== Sus scrofa SEPTIN6, Septin ==

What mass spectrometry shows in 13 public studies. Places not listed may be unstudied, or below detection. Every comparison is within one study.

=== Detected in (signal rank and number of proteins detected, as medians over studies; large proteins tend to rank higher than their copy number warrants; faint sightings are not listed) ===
* cerebral cortex [#540 of 4600 (1 study)]
* pituitary gland [#690 of 6400 (1 study)]
* caudate nucleus [#690 of 5100 (1 study)]
* stomach fundus [#690 of 2400 (1 study)]
* jejunum [#880 of 3500 (1 study)]
* proximal colon [#1000 of 3500 (1 study)]
* airway leukocytes [#970 of 2400 (1 study)]
* ileum [#1200 of 3300 (1 study)]
* artery [#1100 of 2100 (1 study)]
* cecum [#1500 of 3500 (1 study)]
* distal colon [#1400 of 3200 (1 study)]
* duodenum [#1600 of 3500 (1 study)]
* lung [#2100 of 6100 (1 study)]
* stomach pylorus [#1600 of 3000 (1 study)]
* lung [#2100 of 4600 (1 study)]
* pancreas [#2800 of 6500 (2 studies, 2400 to 3300)]
* lung lower lobe [#2100 of 3200 (1 study)]
* pancreatic ductal organoids [#3500 of 8300 (1 study)]
* endometrium [#3300 of 5100 (1 study)]

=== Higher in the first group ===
* skeletal muscle (tibialis cranialis) of 3.5-month-old pigs; Duchenne muscular dystrophy model (DMD exon 52 deletion) vs wild type: 2.4x (n=3)